**Drosophila melanogaster anon-WO0172774.89 (Uncharacterized protein, isoform A)**

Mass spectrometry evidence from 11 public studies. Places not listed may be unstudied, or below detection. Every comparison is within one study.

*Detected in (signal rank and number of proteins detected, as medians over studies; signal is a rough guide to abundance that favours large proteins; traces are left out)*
- head	rank 420 of 5100 (2 studies, 380 to 460)
- prepupa	rank 560 of 6900 (1 study)
- larva	rank 500 of 5000 (1 study)
- whole body	rank 640 of 4300 (2 studies, 570 to 710)
- flight muscle	rank 980 of 2200 (1 study)

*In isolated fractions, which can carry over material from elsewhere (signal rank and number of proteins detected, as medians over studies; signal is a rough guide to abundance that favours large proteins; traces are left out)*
- L2-4 cells, cytoplasm	rank 220 of 3300 (1 study)
- L2-4 cells, membranes	rank 440 of 3900 (1 study)
- brain, mitochondria	rank 390 of 2000 (1 study)
- L2-4 cells, soluble nuclear extract	rank 890 of 3800 (1 study)

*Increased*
- fat body of third instar Drosophila melanogaster larvae; POLγ exonuclease-deficient mtDNA mutator vs tamas wild-type control: 1.6× (n=4)
- dissected guts of adult male Drosophila melanogaster; P. entomophila infection (16 h) vs uninfected: 2× (n=5)
- dissected guts of adult female Drosophila melanogaster; P. entomophila infection (16 h) vs uninfected: 1.9× (n=5)
- wing imaginal discs of third-instar larvae of Drosophila melanogaster; RpS3 heterozygous mutant vs wild type: 2.6× (n=3)

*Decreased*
- indirect flight muscles of adult Drosophila melanogaster; salm knockdown vs wild type: 2× (n=2)